**Danio rerio crybgx (BetagammaX-crystallin)**

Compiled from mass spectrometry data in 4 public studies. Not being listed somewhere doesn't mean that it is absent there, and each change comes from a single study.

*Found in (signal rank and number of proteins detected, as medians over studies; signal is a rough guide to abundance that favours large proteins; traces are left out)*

eye  rank 360 of 1700 (2 studies, 250 to 460)
larva  rank 1100 of 6000 (1 study)

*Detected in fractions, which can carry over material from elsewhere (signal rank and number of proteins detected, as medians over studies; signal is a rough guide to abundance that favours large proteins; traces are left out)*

lens, nucleus  rank 58 of 1500 (1 study)
lens, cortex  rank 65 of 1600 (1 study)

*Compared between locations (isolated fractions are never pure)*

lens nucleus vs lens cortex [lens of adult wild-type AB zebrafish]: 2.8× higher (n=3)